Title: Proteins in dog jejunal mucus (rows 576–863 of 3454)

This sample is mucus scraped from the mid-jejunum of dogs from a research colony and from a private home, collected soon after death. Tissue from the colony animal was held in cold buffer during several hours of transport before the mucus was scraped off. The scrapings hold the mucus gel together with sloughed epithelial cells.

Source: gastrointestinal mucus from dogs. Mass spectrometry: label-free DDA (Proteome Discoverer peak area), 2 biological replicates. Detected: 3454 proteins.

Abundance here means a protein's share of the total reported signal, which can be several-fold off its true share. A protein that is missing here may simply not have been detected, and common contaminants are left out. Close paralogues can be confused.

Rank,Gene,Protein,Amount (ppm),Seen in
576,COPE,Coatomer subunit epsilon,260,2/2
577,COPZ1,Coatomer subunit zeta,260,2/2
578,A0A5F4BUH3,Uncharacterized protein,260,2/2
579,HNRNPL,Heterogeneous nuclear ribonucleoprotein L,260,2/2
580,SET,Uncharacterized protein,260,2/2
581,DARS1,Aspartyl-tRNA synthetase,260,2/2
582,EPS8L2,EPS8 like 2,260,2/2
583,GPA33,Glycoprotein A33,260,2/2
584,AP2B1,AP complex subunit beta,260,2/2
585,CPNE8,Copine 8,260,2/2
586,ESD,S-formylglutathione hydrolase,250,2/2
587,TPT1,"Tumor protein, translationally-controlled 1",250,2/2
588,JCHAIN,Joining chain of multimeric IgA and IgM,250,2/2
589,EPB41L3,Erythrocyte membrane protein band 4.1 like 3,250,2/2
590,PSMA2,Proteasome subunit alpha type,250,2/2
591,LOC608055,Uncharacterized protein,250,2/2
592,ELAVL1,ELAV-like protein,250,2/2
593,GC,GC vitamin D binding protein,250,2/2
594,A0A5F4C4Z4,Uncharacterized protein,250,2/2
595,J9P9D9,Nucleoside diphosphate kinase,250,2/2
596,APOC3,Apolipoprotein C-III,250,2/2
597,PSMA6,Proteasome subunit alpha type,250,2/2
598,NDUFB10,NADH:ubiquinone oxidoreductase subunit B10,250,2/2
599,MISP,Mitotic spindle positioning,250,2/2
600,ERP29,Endoplasmic reticulum protein 29,250,2/2
601,CEACAM28,Uncharacterized protein,250,2/2
602,TPD52,Uncharacterized protein,250,2/2
603,PDHA1,"Pyruvate dehydrogenase E1 component subunit alpha, somatic form",250,2/2
604,TUBAL3,Tubulin alpha chain,240,2/2
605,CCT7,T-complex protein 1 subunit eta,240,2/2
606,RPS13,Ribosomal protein S13,240,2/2
607,USH1C,USH1 protein network component harmonin,240,2/2
608,APMAP,Adipocyte plasma membrane associated protein,240,2/2
609,LOC475163,UDP-glucuronosyltransferase,240,2/2
610,ACAA1,Acetyl-CoA acyltransferase 1,240,2/2
611,PPP2R1A,Protein phosphatase 2 scaffold subunit Aalpha,240,2/2
612,LOC479668,Haptoglobin,240,1/2
613,ANXA11,Annexin,240,2/2
614,ANXA3,Annexin,240,2/2
615,PLCB3,"1-phosphatidylinositol 4,5-bisphosphate phosphodiesterase",240,2/2
616,PPP1CC,Serine/threonine-protein phosphatase,240,2/2
617,LETM1,Leucine zipper and EF-hand containing transmembrane protein 1,240,2/2
618,NAALADL1,N-acetylated alpha-linked acidic dipeptidase like 1,240,2/2
619,J9P9X2,Prohibitin,240,2/2
620,MYO1D,Unconventional myosin-Id,240,2/2
621,CYC1,Cytochrome c1,240,2/2
622,TAGLN,Transgelin,240,2/2
623,PAK2,Non-specific serine/threonine protein kinase,230,2/2
624,VCL,Vinculin,230,2/2
625,LRPPRC,Leucine rich pentatricopeptide repeat containing,230,2/2
626,SMS,Spermine synthase,230,2/2
627,SUCLG1,Succinate--CoA ligase,230,2/2
628,ALDH1A2,Aldedh domain-containing protein,230,2/2
629,PPP1CB,Serine/threonine-protein phosphatase,230,2/2
630,LZIC,Leucine zipper and CTNNBIP1 domain containing,230,2/2
631,WARS1,Tryptophanyl-tRNA synthetase,230,2/2
632,NDRG1,N-myc downstream regulated 1,230,2/2
633,CYBRD1,Cytochrome b reductase 1,230,2/2
634,CDHR2,Cadherin related family member 2,230,2/2
635,UBQLN1,Ubiquilin 1,230,2/2
636,CYRIB,Family with sequence similarity 49 member B,230,2/2
637,LOC475818,C-type lectin domain-containing protein,230,2/2
638,RRBP1,Ribosome-binding protein 1,230,2/2
639,ANXA7,Annexin,230,2/2
640,CTNND1,Catenin delta 1,220,2/2
641,CCT3,T-complex protein 1 subunit gamma,220,2/2
642,BSG,Basigin,220,2/2
643,HNRNPUL2,Uncharacterized protein,220,2/2
644,SEC13,"SEC13 homolog, nuclear pore and COPII coat complex component",220,2/2
645,GALK1,Galactokinase,220,2/2
646,TMED2,Transmembrane p24 trafficking protein 2,220,2/2
647,PPP1CA,Serine/threonine-protein phosphatase,220,2/2
648,ECI1,Enoyl-CoA delta isomerase 1,220,2/2
649,CRYZ,PKS_ER domain-containing protein,220,2/2
650,PPP2CA,Serine/threonine-protein phosphatase,220,2/2
651,PDCD6IP,Programmed cell death 6 interacting protein,220,2/2
652,AGPAT1,1-acyl-sn-glycerol-3-phosphate acyltransferase,220,2/2
653,NDUFA9,NADH:ubiquinone oxidoreductase subunit A9,220,2/2
654,GCLC,Glutamate-cysteine ligase catalytic subunit,220,2/2
655,DDX39B,Spliceosome RNA helicase DDX39B,210,2/2
656,STIP1,Stress induced phosphoprotein 1,210,2/2
657,RHOC,Uncharacterized protein,210,2/2
658,SSR4,Signal sequence receptor subunit 4,210,2/2
659,F1PX22,ATP synthase subunit alpha,210,2/2
660,ARPC1B,Actin-related protein 2/3 complex subunit,210,2/2
661,J9NXN8,Uncharacterized protein,210,2/2
662,MLEC,Malectin,210,2/2
663,GFPT1,Glutamine--fructose-6-phosphate transaminase 1,210,2/2
664,CPA1,Carboxypeptidase A1,210,2/2
665,H3-3A,Histone H3,210,2/2
666,CASP7,Caspase 7,210,2/2
667,AHCYL2,Adenosylhomocysteinase like 2,210,2/2
668,AHCYL1,Adenosylhomocysteinase like 1,210,2/2
669,PRKAR2A,Protein kinase cAMP-dependent type II regulatory subunit alpha,210,2/2
670,UBE2L3,Ubiquitin conjugating enzyme E2 L3,210,2/2
671,IGHM,Immunoglobulin heavy constant mu,210,2/2
672,FAU,40S ribosomal protein S30,200,1/2
673,RBM47,RNA-binding protein 47,200,2/2
674,RPL27,60S ribosomal protein L27,200,2/2
675,HNRNPR,Heterogeneous nuclear ribonucleoprotein R,200,2/2
676,RPS10,S10_plectin domain-containing protein,200,2/2
677,PSMC3,AAA domain-containing protein,200,2/2
678,VAPB,VAMP associated protein B and C,200,2/2
679,ALDH6A1,Aldehyde dehydrogenase 6 family member A1,200,2/2
680,HNRNPA0,Heterogeneous nuclear ribonucleoprotein A0,200,2/2
681,NNT,Nicotinamide nucleotide transhydrogenase,200,2/2
682,SUB1,SUB1 regulator of transcription,200,2/2
683,PSMB10,Proteasome subunit beta,200,2/2
684,NANS,N-acetylneuraminate synthase,200,2/2
685,RAB5C,Ras-related protein Rab-5C,200,2/2
686,HNRNPM,Heterogeneous nuclear ribonucleoprotein M,190,2/2
687,CPNE2,Copine 2,190,2/2
688,SH3BGRL3,SH3 domain binding glutamate rich protein like 3,190,2/2
689,E2R7F3,Uncharacterized protein,190,2/2
690,PA2G4,Proliferation-associated 2G4,190,2/2
691,ASAH2,Neutral ceramidase,190,2/2
692,RAC1,Ras-related C3 botulinum toxin substrate 1,190,2/2
693,FAAH,Fatty acid amide hydrolase,190,2/2
694,MACROH2A1,Core histone macro-H2A,190,2/2
695,PYGB,"Alpha-1,4 glucan phosphorylase",190,2/2
696,PSAP,Prosaposin,190,2/2
697,LOC611915,Uncharacterized protein,190,2/2
698,VPS35,Vacuolar protein sorting-associated protein 35,190,2/2
699,ABHD6,Abhydrolase domain containing 6,190,2/2
700,PICALM,Phosphatidylinositol binding clathrin assembly protein,190,2/2
701,TXN2,Thioredoxin 2,190,2/2
702,AHSG,Alpha 2-HS glycoprotein,190,2/2
703,PFKL,ATP-dependent 6-phosphofructokinase,180,2/2
704,CDC37,Cell division cycle 37,180,2/2
705,HNRNPDL,Heterogeneous nuclear ribonucleoprotein D like,180,2/2
706,ERLIN2,ER lipid raft associated 2,180,2/2
707,TCP1,T-complex 1,180,2/2
708,HDLBP,High density lipoprotein binding protein,180,2/2
709,GIMAP4,"GTPase, IMAP family member 4",180,2/2
710,EHD3,EH domain containing 3,180,2/2
711,OTC,Ornithine carbamoyltransferase,180,2/2
712,PGRMC1,Progesterone receptor membrane component 1,180,2/2
713,SERPINA1,Serpin family A member 1,180,2/2
714,PDHB,Pyruvate dehydrogenase E1 component subunit beta,180,2/2
715,NONO,Non-POU domain containing octamer binding,180,2/2
716,DSP,Desmoplakin,180,2/2
717,STAT1,Signal transducer and activator of transcription,180,2/2
718,ITGA6,Integrin subunit alpha 6,180,2/2
719,HSDL2,Hydroxysteroid dehydrogenase like 2,180,2/2
720,ATIC,5-aminoimidazole-4-carboxamide ribonucleotide formyltransferase/IMP cyclohydrolase,180,2/2
721,C3,Complement C3,180,2/2
722,EIF3A,Eukaryotic translation initiation factor 3 subunit A,180,2/2
723,VAPA,VAMP associated protein A,180,2/2
724,ERAP1,Aminopeptidase,180,2/2
725,DDTL,D-dopachrome tautomerase like,180,2/2
726,RIDA,Reactive intermediate imine deaminase A homolog,180,2/2
727,U2AF2,U2 snRNP auxiliary factor large subunit,180,2/2
728,DCTN2,Dynactin subunit 2,180,2/2
729,RTCB,RNA-splicing ligase RtcB homolog,180,2/2
730,PRKCSH,Protein kinase C substrate 80K-H,180,2/2
731,AKR1B1,Uncharacterized protein,170,2/2
732,CPNE3,Copine 3,170,2/2
733,SRSF2,Serine and arginine rich splicing factor 2,170,2/2
734,OXCT1,Succinyl-CoA:3-ketoacid-coenzyme A transferase,170,2/2
735,PDCD10,Programmed cell death 10,170,2/2
736,GNAQ,Guanine nucleotide-binding protein G(q) subunit alpha,170,2/2
737,GANAB,Glucosidase II alpha subunit,170,2/2
738,MOGAT2,Acyltransferase,170,2/2
739,VASP,Vasodilator-stimulated phosphoprotein,170,2/2
740,KARS1,Lysine--tRNA ligase,170,2/2
741,STRAP,Serine/threonine kinase receptor associated protein,170,2/2
742,PSMB2,Proteasome subunit beta,170,2/2
743,GALK2,Galactokinase 2,170,2/2
744,ERP44,Endoplasmic reticulum protein 44,170,2/2
745,GUSB,Beta-glucuronidase,170,2/2
746,RPS23,Ribosomal protein S23,170,2/2
747,CPS1,Carbamoyl-phosphate synthase 1,170,2/2
748,J9NVM0,L-lactate dehydrogenase,170,2/2
749,AIMP1,Aminoacyl tRNA synthetase complex interacting multifunctional protein 1,170,2/2
750,GNA14,G protein subunit alpha 14,170,2/2
751,RAB11B,"RAB11B, member RAS oncogene family",170,2/2
752,RPL24,Ribosomal protein L24,160,2/2
753,KPNB1,Karyopherin subunit beta 1,160,2/2
754,PSMD11,"Proteasome 26S subunit, non-ATPase 11",160,2/2
755,NCLN,Nicalin,160,2/2
756,CHP1,Calcineurin like EF-hand protein 1,160,2/2
757,NDUFS7,NADH:ubiquinone oxidoreductase core subunit S7,160,2/2
758,IQGAP2,IQ motif containing GTPase activating protein 2,160,2/2
759,LASP1,LIM and SH3 protein 1,160,2/2
760,SOD2,Superoxide dismutase,160,2/2
761,ALDH18A1,Delta-1-pyrroline-5-carboxylate synthase,160,2/2
762,PLPP1,Phospholipid phosphatase 1,160,2/2
763,RHOG,Ras homolog family member G,160,2/2
764,A0A5F4C1C4,Uncharacterized protein,160,2/2
765,DDX39A,DExD-box helicase 39A,160,2/2
766,CAND1,Cullin associated and neddylation dissociated 1,160,2/2
767,RPS6KA1,Ribosomal protein S6 kinase,160,2/2
768,RAB6A,"RAB6A, member RAS oncogene family",160,2/2
769,A0A5F4D4E1,Uncharacterized protein,160,2/2
770,LOC478220,Peptidase S1 domain-containing protein,160,2/2
771,EIF4G1,Eukaryotic translation initiation factor 4 gamma 1,160,2/2
772,NDUFC2,NADH dehydrogenase [ubiquinone] 1 subunit C2,160,2/2
773,MAPK1,Mitogen-activated protein kinase,150,2/2
774,PSMC2,"Proteasome 26S subunit, ATPase 2",150,2/2
775,ECHDC2,Enoyl-CoA hydratase domain containing 2,150,2/2
776,APOB,Apolipoprotein B,150,2/2
777,EIF6,Eukaryotic translation initiation factor 6,150,2/2
778,PCBP2,Uncharacterized protein,150,2/2
779,GDPD1,Glycerophosphodiester phosphodiesterase domain containing 1,150,2/2
780,USP5,Ubiquitin carboxyl-terminal hydrolase,150,2/2
781,USO1,USO1 vesicle transport factor,150,2/2
782,EIF4A3,Eukaryotic translation initiation factor 4A3,150,2/2
783,SLC27A4,Solute carrier family 27 member 4,150,2/2
784,TXNRD1,Thioredoxin reductase 1,150,2/2
785,FOLH1,Uncharacterized protein,150,2/2
786,SERPINC1,Serpin family C member 1,150,2/2
787,C21H11orf54,Chromosome 21 C11orf54 homolog,150,2/2
788,POR,NADPH--cytochrome P450 reductase,150,2/2
789,SURF4,Surfeit 4,150,2/2
790,NDUFS8,NADH:ubiquinone oxidoreductase core subunit S8,150,2/2
791,MYL1,Myosin light chain 1,150,2/2
792,MYL3,Myosin light chain 3,150,2/2
793,GNAI2,Guanine nucleotide-binding protein G(i) subunit alpha-2,150,2/2
794,NLRP6,NLR family pyrin domain containing 6,150,2/2
795,RAC2,Rac family small GTPase 2,150,2/2
796,ITGB4,Integrin beta,150,2/2
797,NARS1,Asparaginyl-tRNA synthetase,150,2/2
798,COX7A2L,Cytochrome c oxidase subunit 7A2 like,150,2/2
799,AKR7L,Aldo-keto reductase family 7 like (gene/pseudogene),150,2/2
800,ENTPD5,Ectonucleoside triphosphate diphosphohydrolase 5 (inactive),150,2/2
801,JUP,Uncharacterized protein,150,2/2
802,F1PR84,Mitogen-activated protein kinase,150,2/2
803,UQCRB,Cytochrome b-c1 complex subunit 7,150,2/2
804,COMT,Catechol O-methyltransferase,150,2/2
805,TLN1,Talin 1,150,2/2
806,A0A5F4C7B0,Uncharacterized protein,150,2/2
807,OSTF1,Osteoclast stimulating factor 1,150,2/2
808,SNRPD3,Small nuclear ribonucleoprotein Sm D3,150,2/2
809,NUCB1,Nucleobindin 1,150,2/2
810,CGREF1,Uncharacterized protein,150,2/2
811,MICAL1,"Microtubule associated monooxygenase, calponin and LIM domain containing 1",150,2/2
812,PAICS,AIRC domain-containing protein,150,2/2
813,MAPK3,Mitogen-activated protein kinase,150,2/2
814,EIF3L,Eukaryotic translation initiation factor 3 subunit L,150,2/2
815,SCP2,Sterol carrier protein 2,150,2/2
816,TMX1,Thioredoxin related transmembrane protein 1,140,2/2
817,NDUFA5,Uncharacterized protein,140,2/2
818,IDE,Insulin degrading enzyme,140,2/2
819,G3BP1,G3BP stress granule assembly factor 1,140,2/2
820,RAB5B,"RAB5B, member RAS oncogene family",140,2/2
821,ACADS,Acyl-CoA dehydrogenase short chain,140,2/2
822,AP2A2,AP-2 complex subunit alpha,140,2/2
823,AIMP2,Uncharacterized protein,140,2/2
824,SPR,Sepiapterin reductase,140,2/2
825,CHMP4B,Charged multivesicular body protein 4B,140,2/2
826,SLC25A10,Uncharacterized protein,140,2/2
827,ERLIN1,ER lipid raft associated 1,140,2/2
828,DLAT,Acetyltransferase component of pyruvate dehydrogenase complex,140,2/2
829,ATL2,Atlastin GTPase 2,140,2/2
830,IDH3B,Isocitrate dehydrogenase,140,2/2
831,EPRS1,Glutamyl-prolyl-tRNA synthetase,140,2/2
832,PRXL2A,Peroxiredoxin like 2A,140,2/2
833,MGAM2,Maltase-glucoamylase 2 (putative),140,2/2
834,PCYT1A,"Phosphate cytidylyltransferase 1, choline, alpha",140,2/2
835,RTRAF,Uncharacterized protein,140,2/2
836,RNF31,Uncharacterized protein,140,2/2
837,PDXDC1,Pyridoxal dependent decarboxylase domain containing 1,140,2/2
838,TOP1,DNA topoisomerase I,140,2/2
839,ENPP7,Ectonucleotide pyrophosphatase/phosphodiesterase 7,140,1/2
840,RBBP4,"RB binding protein 4, chromatin remodeling factor",140,2/2
841,RANBP1,RAN binding protein 1,140,2/2
842,DNM2,Dynamin 2,140,2/2
843,ANXA1,Annexin,140,2/2
844,PPP2R1B,Protein phosphatase 2 scaffold subunit Abeta,130,2/2
845,SULT1C4,Sulfotransferase,130,2/2
846,PITPNA,Phosphatidylinositol transfer protein alpha,130,2/2
847,LAMP1,Lysosomal associated membrane protein 1,130,2/2
848,SLC28A3,Sodium/nucleoside cotransporter,130,2/2
849,RAB18,"RAB18, member RAS oncogene family",130,2/2
850,NAPA,NSF attachment protein alpha,130,2/2
851,NPEPPS,Aminopeptidase,130,2/2
852,VMP1,Vacuole membrane protein 1,130,2/2
853,ITGB1,Integrin beta,130,2/2
854,RBBP7,"RB binding protein 7, chromatin remodeling factor",130,2/2
855,CLINT1,Clathrin interactor 1,130,2/2
856,TTR,Transthyretin,130,2/2
857,MAN2A1,Alpha-mannosidase,130,2/2
858,RPS27L,40S ribosomal protein S27,130,2/2
859,FLNA,Filamin A,130,2/2
860,NDUFA12,NADH dehydrogenase [ubiquinone] 1 alpha subcomplex subunit 12,130,2/2
861,SDF4,Stromal cell derived factor 4,130,2/2
862,VAT1,Vesicle amine transport 1,130,2/2
863,A0A5F4CVK3,PNP_UDP_1 domain-containing protein,130,2/2